**TMEM263 (Transmembrane protein 263) in Gallus gallus**

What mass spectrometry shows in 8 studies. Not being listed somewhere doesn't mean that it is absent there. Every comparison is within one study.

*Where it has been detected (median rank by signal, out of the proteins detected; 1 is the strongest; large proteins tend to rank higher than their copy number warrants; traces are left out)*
chondrogenic micromass culture — rank 1700 of 5900 (1 study)
DT40 cells — rank 1700 of 5100 (2 studies)
embryonic fibroblasts — rank 1100 of 2300 (1 study)
bursa of Fabricius (Gallus gallus with Reticuloendotheliosis virus) — rank 1900 of 5600 (1 study)
liver — rank 3100 of 5300 (1 study)
midbrain — rank 3500 of 5800 (1 study)
brain — rank 3800 of 6300 (1 study)

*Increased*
day 15 vs day 1 of chondrogenic culture, in chondrogenic micromass cultures from chicken embryonic limb bud chondroprogenitor cells: 1.6-fold (n=3)
day 6 vs day 1 of chondrogenic culture, in chondrogenic micromass cultures from chicken embryonic limb bud chondroprogenitor cells: 3.1-fold (n=3)